Protein content of wild-type Saccharomyces cerevisiae grown under chronic 1 M NaCl stress (rows 1–248 of 3977)

Wild-type baker's yeast was grown in minimal medium containing 1 M sodium chloride for two to three doublings, so the cells had adapted to high salt rather than facing an acute shock. The cells were metabolically labelled with heavy or light arginine and lysine and served as the reference strain for comparison with mutants of Rph1p, a histone H3K36 demethylase whose phosphorylation sites respond to salt stress. Whole-cell lysates were digested and fractionated before analysis.

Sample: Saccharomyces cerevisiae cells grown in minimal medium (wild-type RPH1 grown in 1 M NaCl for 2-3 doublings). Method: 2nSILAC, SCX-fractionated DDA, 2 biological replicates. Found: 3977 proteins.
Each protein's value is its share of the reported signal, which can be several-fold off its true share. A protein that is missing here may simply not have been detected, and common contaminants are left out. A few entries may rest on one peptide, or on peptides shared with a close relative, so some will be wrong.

| Gene name | Protein | Amount (%) |
| --- | --- | --- |
| PDC1 | Pyruvate decarboxylase isozyme 1 | 8 |
| TDH3 | Glyceraldehyde-3-phosphate dehydrogenase 3 | 7.7 |
| PGK1 | Phosphoglycerate kinase | 3.7 |
| TEF1 | Elongation factor 1-alpha | 2.9 |
| HSP12 | 12 kDa heat shock protein | 1.5 |
| ERG13 | Hydroxymethylglutaryl-CoA synthase | 1.5 |
| FBA1 | Fructose-bisphosphate aldolase | 1.4 |
| GPP1 | Glycerol-1-phosphate phosphohydrolase 1 | 1.3 |
| RPL2A | Large ribosomal subunit protein uL2A | 1.2 |
| RPL3 | Large ribosomal subunit protein uL3 | 1.2 |
| ENO2 | Enolase 2 | 1.2 |
| RPL43A | Large ribosomal subunit protein eL43A | 1 |
| RPS4A | Small ribosomal subunit protein eS4A | 0.95 |
| CDC19 | Pyruvate kinase 1 | 0.94 |
| SSA2 | Heat shock protein SSA2 | 0.9 |
| GPM1 | Phosphoglycerate mutase 1 | 0.87 |
| RPS6A | Small ribosomal subunit protein eS6A | 0.81 |
| EFT1 | Elongation factor 2 | 0.75 |
| RPL31A | Large ribosomal subunit protein eL31A | 0.74 |
| RPL7A | Large ribosomal subunit protein uL30A | 0.73 |
| RPS5 | Small ribosomal subunit protein uS7 | 0.67 |
| UGP1 | UTP--glucose-1-phosphate uridylyltransferase | 0.67 |
| RPL8B | Large ribosomal subunit protein eL8B | 0.65 |
| RPS19A | Small ribosomal subunit protein eS19A | 0.64 |
| RPS26A | Small ribosomal subunit protein eS26A | 0.62 |
| ADH1 | Alcohol dehydrogenase 1 | 0.54 |
| HSP82 | ATP-dependent molecular chaperone HSP82 | 0.5 |
| RPS11A | Small ribosomal subunit protein uS17A | 0.49 |
| ADK1 | Adenylate kinase | 0.48 |
| YEF3 | Elongation factor 3A | 0.46 |
| RPS1B | Small ribosomal subunit protein eS1B | 0.45 |
| SSE1 | Heat shock protein homolog SSE1 | 0.44 |
| TIF1 | ATP-dependent RNA helicase eIF4A | 0.44 |
| RPL27A | Large ribosomal subunit protein eL27A | 0.43 |
| SSB1 | Ribosome-associated molecular chaperone SSB1 | 0.43 |
| SHM2 | Serine hydroxymethyltransferase, cytosolic | 0.41 |
| YHR020W | Putative proline--tRNA ligase YHR020W | 0.41 |
| CTT1 | Catalase T | 0.41 |
| RPL26B | Large ribosomal subunit protein uL24B | 0.4 |
| RPS0B | Small ribosomal subunit protein uS2B | 0.37 |
| RPL13B | Large ribosomal subunit protein eL13B | 0.37 |
| ATP1 | ATP synthase subunit alpha, mitochondrial | 0.36 |
| RPL19A | Large ribosomal subunit protein eL19A | 0.36 |
| VMA1 | V-type proton ATPase catalytic subunit A | 0.36 |
| ASN2 | Asparagine synthetase [glutamine-hydrolyzing] 2 | 0.34 |
| RPS29B | Small ribosomal subunit protein uS14B | 0.33 |
| DPS1 | Aspartate--tRNA ligase, cytoplasmic | 0.33 |
| RPL20A | Large ribosomal subunit protein eL20A | 0.33 |
| GSP1 | GTP-binding nuclear protein GSP1/CNR1 | 0.31 |
| ACS2 | Acetyl-coenzyme A synthetase 2 | 0.3 |
| TY1A-LR4 | Transposon Ty1-LR4 Gag polyprotein | 0.3 |
| RPL25 | Large ribosomal subunit protein uL23 | 0.3 |
| HOM2 | Aspartate-semialdehyde dehydrogenase | 0.3 |
| RPS18A | Small ribosomal subunit protein uS13A | 0.29 |
| LEU1 | 3-isopropylmalate dehydratase | 0.29 |
| RPS20 | Small ribosomal subunit protein uS10 | 0.28 |
| BFR1 | Nuclear segregation protein BFR1 | 0.27 |
| STM1 | Suppressor protein STM1 | 0.26 |
| FAS2 | Fatty acid synthase subunit alpha | 0.26 |
| PGI1 | Glucose-6-phosphate isomerase | 0.26 |
| RPL35A | Large ribosomal subunit protein uL29A | 0.26 |
| FAA1 | Long-chain-fatty-acid--CoA ligase 1 | 0.25 |
| SOD1 | Superoxide dismutase [Cu-Zn] | 0.25 |
| OLA1 | Obg-like ATPase 1 | 0.25 |
| ACC1 | Acetyl-CoA carboxylase | 0.24 |
| RPS3 | Small ribosomal subunit protein uS3 | 0.24 |
| SAH1 | Adenosylhomocysteinase | 0.24 |
| TKL1 | Transketolase 1 | 0.24 |
| HBT1 | Protein HBT1 | 0.23 |
| PMA1 | Plasma membrane ATPase 1 | 0.23 |
| BMH1 | Protein BMH1 | 0.23 |
| CDC60 | Leucine--tRNA ligase, cytoplasmic | 0.23 |
| RPS14A | Small ribosomal subunit protein uS11A | 0.23 |
| RPS24A | Small ribosomal subunit protein eS24A | 0.22 |
| HXK1 | Hexokinase-1 | 0.22 |
| TPI1 | Triosephosphate isomerase | 0.22 |
| MET6 | 5-methyltetrahydropteroyltriglutamate--homocysteine methyltransferase | 0.22 |
| TSL1 | Trehalose synthase complex regulatory subunit TSL1 | 0.21 |
| ALD6 | Magnesium-activated aldehyde dehydrogenase, cytosolic | 0.21 |
| RPS9B | Small ribosomal subunit protein uS4B | 0.21 |
| CPR1 | Peptidyl-prolyl cis-trans isomerase | 0.21 |
| FAS1 | Fatty acid synthase subunit beta | 0.2 |
| PSA1 | Mannose-1-phosphate guanyltransferase | 0.2 |
| BCP1 | Protein BCP1 | 0.2 |
| RPL9A | Large ribosomal subunit protein uL6A | 0.2 |
| RPL21B | Large ribosomal subunit protein eL21B | 0.2 |
| PFK1 | ATP-dependent 6-phosphofructokinase subunit alpha | 0.2 |
| RPS29A | Small ribosomal subunit protein uS14A | 0.2 |
| SES1 | Serine--tRNA ligase, cytoplasmic | 0.2 |
| SUB2 | ATP-dependent RNA helicase SUB2 | 0.2 |
| ENO1 | Enolase 1 | 0.19 |
| TPM1 | Tropomyosin-1 | 0.19 |
| RPL37A | Large ribosomal subunit protein eL37A | 0.19 |
| ACT1 | Actin | 0.19 |
| RPS16A | Small ribosomal subunit protein uS9A | 0.19 |
| HSP104 | Heat shock protein 104 | 0.19 |
| RPL1A | Large ribosomal subunit protein uL1A | 0.18 |
| NOP13 | Nucleolar protein 13 | 0.18 |
| RPL34B | Large ribosomal subunit protein eL34B | 0.18 |
| DAK1 | Dihydroxyacetone kinase 1 | 0.18 |
| RPL32 | Large ribosomal subunit protein eL32 | 0.18 |
| RPS7A | Small ribosomal subunit protein eS7A | 0.18 |
| GPD1 | Glycerol-3-phosphate dehydrogenase [NAD(+)] 1 | 0.18 |
| RPL10 | Large ribosomal subunit protein uL16 | 0.18 |
| GDA1 | Guanosine-diphosphatase | 0.18 |
| TPS2 | Trehalose-phosphatase | 0.17 |
| RPL8A | Large ribosomal subunit protein eL8A | 0.17 |
| GLK1 | Glucokinase-1 | 0.17 |
| RPL5 | Large ribosomal subunit protein uL18 | 0.17 |
| SSC1 | Import motor subunit, mitochondrial | 0.17 |
| RPL17A | Large ribosomal subunit protein uL22A | 0.16 |
| OYE2 | NADPH dehydrogenase 2 | 0.16 |
| RPL4A | Large ribosomal subunit protein uL4A | 0.16 |
| KRS1 | Lysine--tRNA ligase, cytoplasmic | 0.16 |
| THS1 | Threonine--tRNA ligase, cytoplasmic | 0.16 |
| AHP1 | Peroxiredoxin AHP1 | 0.16 |
| YDL124W | NADPH-dependent alpha-keto amide reductase | 0.16 |
| BPH1 | Beige protein homolog 1 | 0.16 |
| LEU4 | 2-isopropylmalate synthase | 0.16 |
| PFK2 | ATP-dependent 6-phosphofructokinase subunit beta | 0.16 |
| SSA1 | Heat shock protein SSA1 | 0.15 |
| SEC53 | Phosphomannomutase | 0.15 |
| ARO1 | Pentafunctional AROM polypeptide | 0.15 |
| ZWF1 | Glucose-6-phosphate 1-dehydrogenase | 0.15 |
| GRE2 | NADPH-dependent methylglyoxal reductase GRE2 | 0.15 |
| RPL6B | Large ribosomal subunit protein eL6B | 0.15 |
| RPL36B | Large ribosomal subunit protein eL36B | 0.15 |
| RPS10A | Small ribosomal subunit protein eS10A | 0.15 |
| ILS1 | Isoleucine--tRNA ligase, cytoplasmic | 0.15 |
| RPL28 | Large ribosomal subunit protein uL15 | 0.15 |
| RPL16B | Large ribosomal subunit protein uL13B | 0.15 |
| RPL6A | Large ribosomal subunit protein eL6A | 0.14 |
| PAB1 | Polyadenylate-binding protein, cytoplasmic and nuclear | 0.14 |
| RPL29 | Large ribosomal subunit protein eL29 | 0.14 |
| ILV2 | Acetolactate synthase catalytic subunit, mitochondrial | 0.14 |
| RPL11A | Large ribosomal subunit protein uL5A | 0.14 |
| RPL18A | Large ribosomal subunit protein eL18A | 0.14 |
| RPS2 | Small ribosomal subunit protein uS5 | 0.14 |
| ILV5 | Ketol-acid reductoisomerase, mitochondrial | 0.14 |
| HYP2 | Eukaryotic translation initiation factor 5A-1 | 0.14 |
| TRP5 | Tryptophan synthase | 0.14 |
| RPS17A | Small ribosomal subunit protein eS17A | 0.13 |
| DDR48 | Stress protein DDR48 | 0.13 |
| CPA2 | Carbamoyl phosphate synthase arginine-specific large chain | 0.13 |
| ARG4 | Argininosuccinate lyase | 0.12 |
| RPS8A | Small ribosomal subunit protein eS8A | 0.12 |
| SER3 | D-3-phosphoglycerate dehydrogenase 1 | 0.12 |
| PMT2 | Dolichyl-phosphate-mannose--protein mannosyltransferase 2 | 0.12 |
| RPL15A | Large ribosomal subunit protein eL15A | 0.12 |
| GUA1 | GMP synthase [glutamine-hydrolyzing] | 0.12 |
| GRX2 | Glutaredoxin-2 | 0.12 |
| RPS21B | Small ribosomal subunit protein eS21B | 0.12 |
| ACO1 | Aconitate hydratase, mitochondrial | 0.11 |
| GUS1 | Glutamate--tRNA ligase, cytoplasmic | 0.11 |
| RPG1 | Eukaryotic translation initiation factor 3 subunit A | 0.11 |
| TY1B-OR | Transposon Ty1-OR Gag-Pol polyprotein | 0.11 |
| RPS15 | Small ribosomal subunit protein uS19 | 0.11 |
| RPS31 | Ubiquitin-ribosomal protein eS31 fusion protein | 0.11 |
| PRE10 | Probable proteasome subunit alpha type-7 | 0.11 |
| IMD3 | Inosine-5'-monophosphate dehydrogenase 3 | 0.11 |
| RPL40A | Ubiquitin-ribosomal protein eL40A fusion protein | 0.11 |
| IPP1 | Inorganic pyrophosphatase | 0.11 |
| HSP60 | Heat shock protein 60, mitochondrial | 0.1 |
| ADE6 | Phosphoribosylformylglycinamidine synthase | 0.1 |
| LPD1 | Dihydrolipoyl dehydrogenase, mitochondrial | 0.1 |
| RPP0 | Large ribosomal subunit protein uL10 | 0.1 |
| GLN1 | Glutamine synthetase | 0.1 |
| TMA19 | Translationally-controlled tumor protein homolog | 0.098 |
| RPS25B | Small ribosomal subunit protein eS25B | 0.098 |
| TAL1 | Transaldolase | 0.096 |
| CLU1 | Clustered mitochondria protein 1 | 0.094 |
| NSR1 | Nuclear localization sequence-binding protein | 0.091 |
| YMR295C | Uncharacterized protein YMR295C | 0.091 |
| ZEO1 | Protein ZEO1 | 0.091 |
| PDA1 | Pyruvate dehydrogenase E1 component subunit alpha, mitochondrial | 0.09 |
| GLN4 | Glutamine--tRNA ligase | 0.088 |
| NOP10 | H/ACA ribonucleoprotein complex subunit NOP10 | 0.088 |
| CDC48 | Cell division control protein 48 | 0.088 |
| RPS12 | Small ribosomal subunit protein eS12 | 0.087 |
| YMR099C | Glucose-6-phosphate 1-epimerase | 0.085 |
| SCP160 | Protein SCP160 | 0.085 |
| HSC82 | ATP-dependent molecular chaperone HSC82 | 0.085 |
| RPL23A | Large ribosomal subunit protein uL14A | 0.085 |
| GRE3 | NADPH-dependent aldose reductase GRE3 | 0.084 |
| DCS1 | m7GpppX diphosphatase | 0.084 |
| RPS22A | Small ribosomal subunit protein uS8A | 0.084 |
| PEP1 | Vacuolar protein sorting/targeting protein VPS10 | 0.083 |
| POR1 | Non-selective voltage-gated ion channel 1 | 0.082 |
| ILV3 | Dihydroxy-acid dehydratase, mitochondrial | 0.082 |
| TRP2 | Anthranilate synthase component 1 | 0.082 |
| TEF4 | Elongation factor 1-gamma 2 | 0.081 |
| RPN11 | Ubiquitin carboxyl-terminal hydrolase RPN11 | 0.08 |
| RPL42A | Large ribosomal subunit protein eL42A | 0.08 |
| ARO8 | Aromatic/aminoadipate aminotransferase 1 | 0.08 |
| CYS4 | Cystathionine beta-synthase | 0.08 |
| EIS1 | Eisosome protein 1 | 0.079 |
| HXK2 | Hexokinase-2 | 0.079 |
| SPT16 | FACT complex subunit SPT16 | 0.078 |
| YNL134C | Uncharacterized protein YNL134C | 0.078 |
| HOM6 | Homoserine dehydrogenase | 0.078 |
| SRV2 | Adenylyl cyclase-associated protein | 0.077 |
| PDI1 | Protein disulfide-isomerase | 0.077 |
| FKS1 | 1,3-beta-glucan synthase component FKS1 | 0.077 |
| TFS1 | Carboxypeptidase Y inhibitor | 0.077 |
| CCT8 | T-complex protein 1 subunit theta | 0.077 |
| ALA1 | Alanine--tRNA ligase, mitochondrial | 0.076 |
| STI1 | Heat shock protein STI1 | 0.076 |
| APE3 | Aminopeptidase Y | 0.075 |
| SEC31 | Protein transport protein SEC31 | 0.075 |
| YGR130C | Uncharacterized protein YGR130C | 0.075 |
| RNR1 | Ribonucleoside-diphosphate reductase large chain 1 | 0.074 |
| FRS1 | Phenylalanine--tRNA ligase beta subunit | 0.074 |
| UBA1 | Ubiquitin-activating enzyme E1 1 | 0.074 |
| GRS1 | Glycine--tRNA ligase 1, mitochondrial | 0.074 |
| GDH1 | NADP-specific glutamate dehydrogenase 1 | 0.074 |
| VMA2 | V-type proton ATPase subunit B | 0.073 |
| TPA1 | Prolyl 3,4-dihydroxylase TPA1 | 0.073 |
| RTC3 | Restriction of telomere capping protein 3 | 0.072 |
| GND1 | 6-phosphogluconate dehydrogenase, decarboxylating 1 | 0.072 |
| PYC2 | Pyruvate carboxylase 2 | 0.071 |
| BCY1 | cAMP-dependent protein kinase regulatory subunit | 0.071 |
| SEC63 | Protein translocation protein SEC63 | 0.07 |
| QCR6 | Cytochrome b-c1 complex subunit 6, mitochondrial | 0.069 |
| ASC1 | Small ribosomal subunit protein RACK1 | 0.069 |
| ARO3 | Phospho-2-dehydro-3-deoxyheptonate aldolase, phenylalanine-inhibited | 0.069 |
| DED1 | ATP-dependent RNA helicase DED1 | 0.069 |
| PBI2 | Protease B inhibitor 2 | 0.068 |
| NOP1 | rRNA 2'-O-methyltransferase fibrillarin | 0.068 |
| PET9 | ADP,ATP carrier protein 2 | 0.068 |
| BBC1 | Myosin tail region-interacting protein MTI1 | 0.067 |
| KES1 | Oxysterol-binding protein homolog 4 | 0.067 |
| KRE33 | RNA cytidine acetyltransferase | 0.067 |
| ARO4 | Phospho-2-dehydro-3-deoxyheptonate aldolase, tyrosine-inhibited | 0.066 |
| HMO1 | High mobility group protein 1 | 0.066 |
| ARP2 | Actin-related protein 2 | 0.066 |
| PRO2 | Gamma-glutamyl phosphate reductase | 0.066 |
| RPL12A | Large ribosomal subunit protein uL11A | 0.065 |
| RPS30A | Small ribosomal subunit protein eS30A | 0.065 |
| ASN1 | Asparagine synthetase [glutamine-hydrolyzing] 1 | 0.065 |
| TCP1 | T-complex protein 1 subunit alpha | 0.064 |
| WRS1 | Tryptophan--tRNA ligase, cytoplasmic | 0.064 |
| TY1B-PR3 | Transposon Ty1-PR3 Gag-Pol polyprotein | 0.063 |
| MSS4 | Phosphatidylinositol 4-phosphate 5-kinase MSS4 | 0.063 |
| SAM2 | S-adenosylmethionine synthase 2 | 0.063 |
| PIL1 | Sphingolipid long chain base-responsive protein PIL1 | 0.062 |
| PGM2 | Phosphoglucomutase 2 | 0.062 |
| ALD3 | Aldehyde dehydrogenase [NAD(P)+] 2 | 0.062 |
| HOM3 | Aspartokinase | 0.062 |

Glycolytic and fermentative enzymes such as pyruvate decarboxylase, GAPDH and phosphoglycerate kinase lead the list, followed by translation factors and ribosomal proteins, as expected for glucose-grown yeast. Stress proteins stand out: the small heat shock protein HSP12, the glycerol-3-phosphatase GPP1 that makes glycerol for osmotic adaptation, and cytosolic catalase CTT1 all rank high, consistent with adaptation to high salt.